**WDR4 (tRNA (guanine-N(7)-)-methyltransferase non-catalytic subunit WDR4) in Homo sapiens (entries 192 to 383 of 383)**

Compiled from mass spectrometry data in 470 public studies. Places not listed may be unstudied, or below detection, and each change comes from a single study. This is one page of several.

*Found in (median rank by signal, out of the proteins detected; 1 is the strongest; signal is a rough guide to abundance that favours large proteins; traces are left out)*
  urothelial cells	no. 4000 of 7500 (1 study)
  ML-2 cells	no. 3500 of 5800 (1 study)
  A549 cells (Homo sapiens with Simian adenovirus Y25 with Severe acute respiratory syndrome coronavirus 2)	no. 3700 of 6400 (1 study)
  AC16 cells	no. 3700 of 6500 (2 studies, 3600 to 3900)
  LNCaP cells	no. 3800 of 6600 (3 studies, 3100 to 4100)
  A375 cells	no. 3600 of 6100 (9 studies, middle half 3000 to 3700)
  prostate cancer cells	no. 4600 of 9600 (1 study)
  cholangiocytes	no. 4000 of 7500 (1 study)
  GAMG cells	no. 4000 of 7400 (1 study)
  urothelial cells (Homo sapiens with BK polyomavirus)	no. 4100 of 7500 (1 study)
  MelJuSo cells	no. 3800 of 6700 (1 study)
  Huh7 cells	no. 4100 of 7600 (7 studies, 3000 to 4700)
  stem cell-derived cerebral organoids	no. 3500 of 5600 (1 study)
  Calu-3 cells (Homo sapiens with Severe acute respiratory syndrome coronavirus 2)	no. 4100 of 7400 (3 studies, 4000 to 4400)
  NIH:OVCAR-3 cells	no. 3300 of 4900 (1 study)
  A375R cells	no. 3600 of 5600 (1 study)
  ovarian clear cell carcinoma cells	no. 3700 of 6100 (1 study)
  embryoid bodies	no. 3300 of 4700 (1 study)
  HaCaT cells	no. 4400 of 8400 (3 studies, 2800 to 4400)
  foreskin fibroblasts	no. 3300 of 4800 (1 study)
  ovarian tumor	no. 4300 of 8100 (2 studies, 4300 to 4400)
  HT-29 cells	no. 4400 of 8300 (4 studies, 4000 to 5100)
  A431 cells	no. 3800 of 6200 (2 studies, 2700 to 4900)
  DKFZ-BT66 cells	no. 3700 of 5700 (1 study)
  A549-ACE2 cells (Homo sapiens with Severe acute respiratory syndrome-related coronavirus)	no. 3700 of 5700 (1 study)
  OVSAHO cells	no. 3400 of 5000 (1 study)
  lung endothelial cells	no. 4500 of 8500 (1 study)
  SNU-387 cells	no. 3900 of 6300 (2 studies, 3300 to 4500)
  Caco-2 cells (Homo sapiens with Severe acute respiratory syndrome coronavirus 2)	no. 3800 of 5900 (2 studies, 3000 to 4600)
  dermal fibroblasts	no. 4200 of 7500 (2 studies, 3800 to 4600)
  mobilized peripheral blood CD34+ cells	no. 4500 of 8300 (1 study)
  TEX cells	no. 4000 of 6800 (1 study)
  A549-hACE2 cells (Homo sapiens with Severe acute respiratory syndrome coronavirus 2)	no. 4100 of 6700 (1 study)
  leukemic stem/progenitor cells	no. 4400 of 7800 (1 study)
  KURAMOCHI cells	no. 3600 of 5100 (1 study)
  placenta barrier model	no. 4200 of 7200 (1 study)
  SD-1 cells	no. 3800 of 5700 (1 study)
  blastocyst	no. 3800 of 5800 (1 study)
  pericytes (Homo sapiens with Severe acute respiratory syndrome coronavirus 2)	no. 4000 of 6500 (1 study)
  MD55A3 cells	no. 4400 of 7700 (1 study)
  lung	no. 5000 of 9800 (2 studies, 4200 to 5700)
  MM6 cells	no. 3900 of 5900 (1 study)
  MEL202 R625G-DEG cells	no. 4500 of 7900 (1 study)
  iPSC-derived endothelial cells	no. 4100 of 6700 (1 study)
  colorectal cancer organoids	no. 4000 of 6300 (2 studies)
  cardiac endothelial cells	no. 4700 of 8400 (1 study)
  cultured breast cell line	no. 4200 of 6900 (1 study)
  A549-hACE2 cells	no. 4200 of 6700 (1 study)
  COR-L24 cells	no. 4700 of 8500 (1 study)
  NCI-H292 cells	no. 3900 of 6000 (1 study)
  enteroids	no. 4000 of 6300 (1 study)
  Mono-Mac-6 cells	no. 3900 of 6000 (1 study)
  breast	no. 3900 of 5900 (1 study)
  HFFF-TERT fibroblasts (Homo sapiens with Human betaherpesvirus 5)	no. 4300 of 7000 (2 studies, 3400 to 5200)
  kidney endothelial cells	no. 4800 of 8500 (1 study)
  hESC-derived organoids	no. 4400 of 7200 (1 study)
  pericytes (Homo sapiens with Human immunodeficiency virus 1 with Severe acute respiratory syndrome coronavirus 2)	no. 4200 of 6500 (1 study)
  fibroblasts (Homo sapiens with Human betaherpesvirus 5)	no. 4300 of 6900 (1 study)
  neural progenitor cells	no. 4500 of 7500 (2 studies, 4300 to 4800)
  pancreatic tumor	no. 4600 of 7600 (1 study)
  CD34+ hematopoietic stem/progenitor cells	no. 4400 of 7000 (1 study)
  liver endothelial cells	no. 4900 of 8400 (1 study)
  Huh7 cells (Homo sapiens with Severe acute respiratory syndrome coronavirus 2)	no. 4700 of 7600 (1 study)
  Calu-3 cells	no. 4600 of 7400 (2 studies, 4300 to 4900)
  endothelial colony forming cells	no. 4900 of 8300 (1 study)
  pericytes	no. 4300 of 6500 (1 study)
  iPSC-derived neurons	no. 4400 of 6600 (3 studies, 2200 to 5100)
  iPSC-derived midbrain progenitor cells	no. 4400 of 6700 (1 study)
  SKM-1 cells	no. 4200 of 6000 (1 study)
  KBM-7 cells	no. 4700 of 7500 (1 study)
  microglia	no. 4600 of 7200 (1 study)
  LNCaP AI cells	no. 4500 of 6700 (1 study)
  MDA-MB-231 cells	no. 4500 of 6600 (5 studies, 3000 to 6400)
  LPS141 cells	no. 4500 of 6600 (1 study)
  fibroblasts	no. 4500 of 6800 (3 studies, 2600 to 5300)
  U-87 MG cells	no. 4900 of 7900 (2 studies, 4600 to 5200)
  cancer-associated fibroblasts	no. 4400 of 6400 (1 study)
  prostate cancer organoids	no. 4700 of 7100 (1 study)
  patient-derived tumoroids	no. 4600 of 6600 (1 study)
  blood outgrowth endothelial cells	no. 5100 of 8300 (1 study)
  iPSC-derived macrophages	no. 5400 of 9100 (1 study)
  iPSC-derived astrocytes (Homo sapiens with JC polyomavirus)	no. 4900 of 7600 (1 study)
  RC-K8 cells	no. 5000 of 7800 (1 study)
  retinal pigment epithelium	no. 4800 of 7100 (1 study)
  induced neurons	no. 5300 of 8700 (2 studies, 5100 to 5600)
  QBI-293 cells	no. 4800 of 7000 (1 study)
  MCF7 and T47D cells	no. 5000 of 7400 (1 study)
  iPSC-derived neuronal cells	no. 5100 of 7600 (1 study)
  TT cells	no. 5300 of 8100 (1 study)
  IMR-90 cells	no. 5100 of 7500 (1 study)
  NCI-H929 cells	no. 5500 of 8500 (1 study)
  kidney tubular epithelial cells	no. 5900 of 9200 (1 study)
  JJN-3 cells	no. 5800 of 8400 (1 study)

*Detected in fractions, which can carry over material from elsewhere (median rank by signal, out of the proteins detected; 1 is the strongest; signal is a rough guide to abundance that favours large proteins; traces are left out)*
  LS1034 cells, culture medium	no. 1300 of 5700 (1 study)
  SW480 cells, culture medium	no. 1400 of 5100 (1 study)

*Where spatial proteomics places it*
  cytosol (UniProt gives nucleus and chromosome)	U2OS cells, Flp-In 293 cells, HEK293 cells, A549 cells
  nucleus	NCI-H1568 cells, NCI-H1975 cells, NCI-H2009 cells, SGBS preadipocytes

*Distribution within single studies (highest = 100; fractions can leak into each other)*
  RKO cells 100, induced pluripotent stem cells 90, HT-29 cells 42
  U-937 cells 100, HEL92.1.7 cells 74, OCI-AML5 cells 69, UT-7 cells 68, down to THP-1 cells 21
  MN-60 cells 100, MHH-CALL-2 cells 79, 697 cells 72, A3 cells 69, down to COG-LL-355h cells 32
  KYSE-270 cells 100, SU.86.86 cells 66, COR-L24 cells 41, TT cells 24
  HEK293T cells 100, HCT116 cells 72, U2OS cells 55, RPE1 cells 54
  PLC/PRF/5 cells 100, HuH-1 cells 83, HLF cells 66, HepG2 cells 62, down to SNU-182 cells 31
  HPAC cells 100, PANC-1 cells 57, AsPC-1 cells 47, MIA PaCa-2 cells 40, down to SW1990 cells 8
  PLC/PRF/5 cells 100, HuH-1 cells 84, HLF cells 66, PH5CM-LTb1 cells 66, down to SNU-182 cells 31
  NCI-H23 cells culture medium 100, NCI-H1975 cells culture medium 79, NCI-H1437 cells culture medium 40
  fractions of neural stem cells: cytosol 100, whole 81, nucleus 26

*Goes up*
  EBV infection (2 days) vs uninfected, in primary B cells isolated from human peripheral blood and cultured: 1.6× (n=3)
  SARS-CoV-2 infection (24 h) vs mock, in human Calu-3 cells: 1.4× (n=3)
  FBL knockdown vs scrambled control, 96 h, in cultured human cells: 1.4× (n=3)
  invasive carcinoma vs FOXJ1-negative epithelium, in laser-microdissected epithelial cells from human fallopian tube lesions and high-grade serous carcinoma: 1.6× (n=6)
  MG132 vs DMSO in cysteine-free medium, in human HEK293T cells: 1.5× (n=4)
  PNPLA3-I148M vs wild-type PNPLA3, both treated with oleic acid for 16 h, in human Hep3B hepatoma cells with endogenous PNPLA3 (HiBiT-tagged): 1.3× (n=8)
  iPSC 201B7 vs parental dermal fibroblasts, in human induced pluripotent stem cells 201B7 vs human dermal fibroblasts HDF1388 in culture: 3.2× (n=3)
  passage 0 vs day 17 of differentiation, in human induced pluripotent stem cells differentiated into keratinocytes in culture: 1.6× (n=5)
  12 h after enzymatic dissociation vs undissociated monolayer, in human induced pluripotent stem cell-derived retinal pigment epithelium monolayers: 1.6× (n=3)
  48 h after enzymatic dissociation vs undissociated monolayer, in human induced pluripotent stem cell-derived retinal pigment epithelium monolayers: 1.7× (n=3)
  chronic vs acute stimulation at day 8, in in vitro stimulated primary human T cells: 2.2× (n=3)
  etoposide-resistant WERI-ETOR vs parental WERI-RB1, in human WERI-RB1 retinoblastoma cells: 1.9× (n=5)

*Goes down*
  cortical organoids (IDMA medium) vs undifferentiated iPSCs, in 10-week cortical organoids differentiated from human induced pluripotent stem cells vs human induced pluripotent stem cells (UCLiOO017-A-1 line): quantified only in iPSC (n=3)
  5 µM FRB44 vs untreated, in patient-derived GNS166 glioma stem cells cultured as adherent neural stem cell cultures: 1.5× (n=4)
  5 µM FRB56 vs untreated, in patient-derived GNS166 glioma stem cells cultured as adherent neural stem cell cultures: 1.6× (n=4)
  YRDC knockdown vs control knockdown, both in high threonine medium, in human GSC456 glioblastoma stem cells: 1.6× (n=4)
  chronic heat stress 39 °C for 4 days vs 37 °C, wild type, in human HEK293T cells: 1.9× (n=3)
  chronic heat stress 39 °C for 4 days vs 37 °C, Hsp90α knockout, in human HEK293T cells: 1.6× (n=3)
  chronic heat stress 39 °C for 4 days vs 37 °C, Hsp90β knockout, in human HEK293T cells: 1.8× (n=3)
  simvastatin (25 µM, 48 h) vs vehicle control, in human HepG2 cells: quantified only in control (n=3, technical repeats)
  replicative senescent vs proliferative, in total lysate of human IMR90 lung fibroblasts: 1.5× (n=4)
  induced hepatocytes vs iPSCs, both control, in induced hepatocytes differentiated from human iPSCs in culture vs human induced pluripotent stem cells: quantified only in iPSC control (n=5)
  Ngn2-induced neurons (18 days) vs hiPSCs, in human hiPSC-derived Ngn2-induced neurons vs human hiPSCs: 5.8× (n=2)
  day 1 vs day 0 of neuronal differentiation, in H9 human embryonic stem cells differentiating into induced neurons by NGN2 induction: 1.3× (n=2)
  day 2 vs day 0 of neuronal differentiation, in H9 human embryonic stem cells differentiating into induced neurons by NGN2 induction: 2.1× (n=2)
  day 4 vs day 0 of neuronal differentiation, in H9 human embryonic stem cells differentiating into induced neurons by NGN2 induction: 2.2× (n=2)
  day 6 vs day 0 of neuronal differentiation, in H9 human embryonic stem cells differentiating into induced neurons by NGN2 induction: 2.4× (n=2); this study has 3 more such comparisons
  9 days of differentiation vs undifferentiated iPSCs, in human iPSC-derived NGN2-induced glial-free excitatory neurons (igNeurons) differentiated from iPSCs: 4.3× (n=3)
  day 40 neurons vs undifferentiated iPSCs, in human iPSC-derived NGN2-induced glial-free excitatory neurons (igNeurons) differentiated from iPSCs: quantified only in iPSC day 0 (n=3)
  day 7 of neuronal induction vs undifferentiated iPSCs, in human iPSC-derived cells carrying doxycycline-inducible NGN2, cultured feeder-free: 1.9× (n=3)
  day 14 of neuronal induction vs undifferentiated iPSCs, in human iPSC-derived cells carrying doxycycline-inducible NGN2, cultured feeder-free: 2× (n=3)
  day 17 of differentiation vs day 0, in human induced pluripotent stem cells differentiated into keratinocytes in culture: 3.1× (n=5)
  day 3 of neuronal differentiation vs undifferentiated iPSCs, in human KOLF2.1J iPSCs differentiated into neurons in culture: 1.7× (n=5)
  day 7 of neuronal differentiation vs undifferentiated iPSCs, in human KOLF2.1J iPSCs differentiated into neurons in culture: 4.8× (n=5)
  day 10 of neuronal differentiation vs undifferentiated iPSCs, in human KOLF2.1J iPSCs differentiated into neurons in culture: 2.5× (n=5)
  day 14 of neuronal differentiation vs undifferentiated iPSCs, in human KOLF2.1J iPSCs differentiated into neurons in culture: 3.3× (n=5)
  day 3 vs day 0 of doxycycline-induced NGN3 differentiation, in human NGN3-inducible iPSC-derived neurons (NGN3m line) differentiated in culture: 2× (n=3)
  day 5 vs day 0 of doxycycline-induced NGN3 differentiation, in human NGN3-inducible iPSC-derived neurons (NGN3m line) differentiated in culture: quantified only in Day 0 (n=3)
  day 4 of differentiation vs day 0 iPSCs, in human Ff-I01 iPSCs differentiated into hepatocyte-like cells in 2D culture: 1.8× (n=2)
  day 7 of differentiation vs day 0 iPSCs, in human Ff-I01 iPSCs differentiated into hepatocyte-like cells in 2D culture: 3.1× (n=3)
  day 9 of differentiation vs day 0 iPSCs, in human Ff-I01 iPSCs differentiated into hepatocyte-like cells in 2D culture: 4.2× (n=3)
  day 11 of differentiation vs day 0 iPSCs, in human Ff-I01 iPSCs differentiated into hepatocyte-like cells in 2D culture: 4.8× (n=3); this study has 3 more such comparisons
  apical-out suspension culture vs Matrigel culture, both in differentiation medium for 6 days, in human jejunal enteroids derived from adult stem cells: 2.1× (n=4)
  PMA vs untreated, in SNORD127-inactivated cells, in human K562 cells with SNORD127 gene inactivated: 1.7× (n=3)
  PMA vs untreated, in SNORD91A-inactivated cells, in human K562 cells with SNORD91A gene inactivated: 1.5× (n=4)
  differentiation day 2 (48 h) vs proliferating myoblasts (day -1), in immortalized human KM155C25 skeletal muscle satellite cells: 1.3× (n=3)
  differentiation day 3 (72 h) vs proliferating myoblasts (day -1), in immortalized human KM155C25 skeletal muscle satellite cells: 1.6× (n=3)
  differentiation day 4 (96 h) vs proliferating myoblasts (day -1), in immortalized human KM155C25 skeletal muscle satellite cells: 1.6× (n=3)
  long-term estrogen deprivation vs parental regular medium, in human MCF7 breast cancer cells: 1.6× (n=3)
  palbociclib (7 days) vs DMSO, in serum-containing medium, in human MDA-MB-231 breast cancer cells: 1.5× (n=2)
  palbociclib (7 days) vs DMSO, serum-free medium for the last 24 h, in human MDA-MB-231 breast cancer cells: 1.6× (n=3)
  PMA (96 h) vs untreated, in human MO3.13 oligodendroglial cell line: 1.5× (n=3)
  500 nM brequinar (7 days) vs DMSO, in human PaTu-8902 pancreatic cancer cells: 1.4× (n=3)
  day 3 vs day 0 of neuronal induction, 2D culture, in human ReNcell neural stem cells differentiated into neurons: 1.7× (n=2)
  day 8 vs day 0 of neuronal induction, 2D culture, in human ReNcell neural stem cells differentiated into neurons: 3.2× (n=2)
  day 18 vs day 0 of neuronal induction, 2D culture, in human ReNcell neural stem cells differentiated into neurons: 3.7× (n=2)
  day 3 vs day 0 of neuronal induction, 3D culture, in human ReNcell neural stem cells differentiated into neurons: 1.9× (n=2); this study has 2 more such comparisons
  palbociclib 6 days vs 2 days, in human RPE1 cells arrested in G1 with palbociclib: 2.3× (n=3)
  palbociclib alone (enlarged) vs palbociclib plus Torin1 for 6 days, in human RPE1 cells arrested in G1 with palbociclib: 1.4× (n=3)
  enlarged cells vs contact-inhibited cells, both in palbociclib for 6 days, in human RPE1 cells arrested in G1 with palbociclib: 1.6× (n=3)
  differentiated vs undifferentiated, wild type, in human SH-SY5Y neuroblastoma cells: 1.6× (n=3)
  FT671 vs DMSO, undifferentiated, in human SH-SY5Y neuroblastoma cells: 2.1× (n=3)
  retinoic acid in 10% FBS for 6 days vs undifferentiated, in human SH-SY5Y neuroblastoma cells: 2× (n=3)
  retinoic acid then retinoic acid plus TPA in 10% FBS for 6 days vs undifferentiated, in human SH-SY5Y neuroblastoma cells: 2× (n=3)
  retinoic acid in 3% FBS for 6 days vs undifferentiated, in human SH-SY5Y neuroblastoma cells: 2.4× (n=3)
  differentiation for 10 days vs undifferentiated, wild type, in human SH-SY5Y neuroblastoma cells: 1.7× (n=3)
  500 nM decitabine vs untreated, in human SKOV3-IP1 ovarian cancer cells: 1.7× (n=3)
  8 days vs 0 min of differentiation, in human pluripotent stem cells differentiating into cerebral organoids: 1.3× (n=4)
  PMA-differentiated M0 macrophages vs undifferentiated THP-1 monocytes, in PMA-differentiated human THP-1 macrophages vs human THP-1 cells: 1.7× (n=3)
  2% DMSO vs N2B27 medium without DMSO, in human naive pluripotent stem cells differentiated in 2D culture toward trophectoderm: 1.6×

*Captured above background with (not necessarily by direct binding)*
  AMP-Rlig1 pull-down vs bead control, unstressed cells, in pull-downs with recombinant AMP-Rlig1 from lysates of human HEK293 Rlig1-knockout cells vs pull-downs with beads alone from lysates of human HEK293 Rlig1-knockout cells: 13× (n=3)
  AMP-Rlig1 pull-down vs bead control, menadione-treated cells, in pull-downs with recombinant AMP-Rlig1 from lysates of human HEK293 Rlig1-knockout cells vs pull-downs with beads alone from lysates of human HEK293 Rlig1-knockout cells: 8.4× (n=3)

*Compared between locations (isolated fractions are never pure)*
  nucleus vs cytosol, resting cells, in Homo sapiens CD4+ T cells: 3.8× lower (n=3)
  membrane/organelle fraction vs cytosol, resting cells, in Homo sapiens CD4+ T cells: 1.9× lower (n=3)
  nuclear fraction vs cytoplasmic fraction, in Homo sapiens HEK293F cells: 2.4× lower (n=4)
  HT-29 cells vs iPSCs, in Homo sapiens: 2.1× lower (n=3)
  hiPS cells vs HEK293 cells, both carrying inducible KRAB-dCas9, in Homo sapiens: 2.2× lower (n=3)
  nucleus vs whole cell input, in human neural stem cells: 2.5× lower (n=4)
  nucleus vs cytosol, in human neural stem cells: 3.6× lower (n=4)

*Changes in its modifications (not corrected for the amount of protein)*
  S391 phosphorylation (P57081): activation for 6 h vs unstimulated, in human Jurkat T cells: 2.1× lower (n=3)
  S391 phosphorylation (P57081): okadaic acid vs untreated, in human retinal pigment epithelial cells: 1.4× lower (n=3)
  S391 phosphorylation (P57081): kinase-dead DYRK1A(K188R)-SFB vs wild-type DYRK1A-SFB overexpression, in human RPE-1 retinal pigment epithelial cells: 1.4× higher (n=4)
  S391 phosphorylation (P57081): differentiated adipocytes (solvent) vs preadipocytes, in differentiated human SGBS adipocytes at day 12 vs human SGBS preadipocytes: quantified only in solvent (n=4)
  S411 phosphorylation (P57081): cisplatin for 24 h vs untreated, V5 control cells, in human OVCAR5 ovarian cancer cells: 2× lower (n=4)
  S411 phosphorylation (P57081): cisplatin for 24 h vs untreated, V5-CT45 cells, in human OVCAR5 ovarian cancer cells: 2.4× lower (n=4)